# Homo sapiens SP140, Nuclear body protein SP140

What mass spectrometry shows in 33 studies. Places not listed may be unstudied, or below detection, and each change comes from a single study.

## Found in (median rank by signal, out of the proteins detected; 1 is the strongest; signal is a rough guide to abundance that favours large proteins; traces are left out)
• OCI-Ly1 cells [rank 1200 of 7900 (1 study)]
• T2 cells [rank 1200 of 4700 (1 study)]
• RC-K8 cells [rank 2600 of 7800 (1 study)]
• C1R cells [rank 1500 of 2200 (1 study)]
• CD4+ T cells [rank 2800 of 7700 (2 studies, 2500 to 3100)]
• chronic lymphocytic leukemia cells [rank 2000 of 4000 (2 studies, 1500 to 2600)]
• CD8+ CAR-T cells [rank 2600 of 6400 (1 study)]
• CD4+ CAR-T cells [rank 2600 of 5100 (1 study)]
• memory T cells [rank 2800 of 5500 (1 study)]
• T cells [rank 2700 of 5100 (3 studies, 2000 to 2900)]
• peripheral blood mononuclear cells [rank 3000 of 5900 (3 studies, 830 to 3700)]
• tonsil [rank 3000 of 5000 (1 study)]
• SD-1 cells [rank 3400 of 5700 (1 study)]
• naive T cells [rank 3400 of 5400 (1 study)]
• HMy2.C1R cells [rank 4100 of 7700 (1 study)]
• MM.1S cells [rank 4700 of 7600 (2 studies, 4600 to 4800)]
• Ramos cells [rank 4500 of 6600 (1 study)]
• lymphoma cell lines [rank 6000 of 9100 (1 study)]

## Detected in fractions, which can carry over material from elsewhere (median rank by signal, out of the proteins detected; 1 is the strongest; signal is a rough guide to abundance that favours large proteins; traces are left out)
• angular gyrus, sarkosyl-insoluble fraction [rank 810 of 4000 (1 study)]

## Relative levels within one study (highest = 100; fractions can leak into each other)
• CCRF-SB cells 100, COG-LL-356h cells 62, TALL-104 cells 60, ALL-SIL cells 35, down to DND-41 cells 1

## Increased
• primary human CD4 T cells; 100 U interferon-beta vs vehicle at time point 7: 1.8x (n=4)
• primary human CD4 T cells; 1000 U interferon-beta vs vehicle at time point 7: 1.7x (n=4)
• cultured human cells (FamC set); Torin plus ATR inhibitor vs Torin alone: 3x (n=4)
• human JeKo-1 mantle cell lymphoma cells with CRISPR activation; CTL019 CAR-T cells (3 days) vs no CAR-T cells, non-targeting control: 3.7x (n=3)
• human RC-K8 lymphoma cell clones; ZNF217 knockout vs wild type: 2.4x (n=4)
• human U251 glioblastoma cells under continuous temozolomide treatment; temozolomide for 6 days vs untreated: quantified only in Day 6 (n=5)

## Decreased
• primary B cells isolated from human peripheral blood and cultured; EBV infection (2 days) vs uninfected: 1.5x (n=3)
• primary B cells isolated from human peripheral blood and cultured; EBV infection (4 days) vs uninfected: 2.1x (n=3)
• primary B cells isolated from human peripheral blood and cultured; EBV infection (7 days) vs uninfected: 2.8x (n=3)
• primary B cells isolated from human peripheral blood and cultured; EBV infection (14 days) vs uninfected: 3x (n=3)
• primary B cells isolated from human peripheral blood and cultured; EBV infection (28 days) vs uninfected: 2.8x (n=3)
• cultured human cells (FamC set); Torin vs DMSO: 1.9x (n=4)
• cultured human cells (FamC set); Torin plus CK2 inhibitor vs Torin alone: 2.3x (n=4)
• laser-microdissected cells from FFPE lymph node tissue of a patient with composite lymphoma; classical Hodgkin lymphoma cells vs germinal centre B cells: 2.8x (n=4, technical repeats)
• human OCI-Ly18 diffuse large B cell lymphoma cells; EZH2 inhibitor vs DMSO: 2.2x (n=4)
• human OCI-Ly18 diffuse large B cell lymphoma cells; DOT1L inhibitor plus EZH2 inhibitor vs DMSO: 2.2x (n=4)
• human OCI-Ly8 diffuse large B cell lymphoma cells; EZH2 inhibitor vs DMSO: 2x (n=4)
• human OCI-Ly8 diffuse large B cell lymphoma cells; DOT1L inhibitor plus EZH2 inhibitor vs DMSO: 1.6x (n=4)

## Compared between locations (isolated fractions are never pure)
• Homo sapiens CD4+ T cells; nucleus vs cytosol, resting cells: 5.4x higher (n=3)

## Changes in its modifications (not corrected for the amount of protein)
• S196 phosphorylation (Q13342): human RC-K8 lymphoma cell clones; ZNF217 knockout vs wild type: 2.9x higher (n=4)
• S277 phosphorylation (Q13342): human RC-K8 lymphoma cell clones; ZNF217 knockout vs wild type: 4.7x higher (n=4)
• S291 phosphorylation (Q13342): human RC-K8 lymphoma cell clones; ZNF217 knockout vs wild type: 4.1x higher (n=4)
• S352 phosphorylation (Q13342): human RC-K8 lymphoma cell clones; ZNF217 knockout vs wild type: 5.7x higher (n=4)
• S389 phosphorylation (Q13342): human BL-2 Burkitt lymphoma cells; 30 min anti-IgM stimulation vs unstimulated, both with DMSO solvent: 1.8x lower (n=2)
• S467 phosphorylation (Q13342): human RC-K8 lymphoma cell clones; ZNF217 knockout vs wild type: 2.5x higher (n=4)
• S474 phosphorylation (Q13342): human RC-K8 lymphoma cell clones; ZNF217 knockout vs wild type: 3x higher (n=4)
• T304 phosphorylation (Q13342): human BL-2 Burkitt lymphoma cells; 30 min anti-IgM stimulation vs unstimulated, both with DMSO solvent: 1.7x lower (n=2)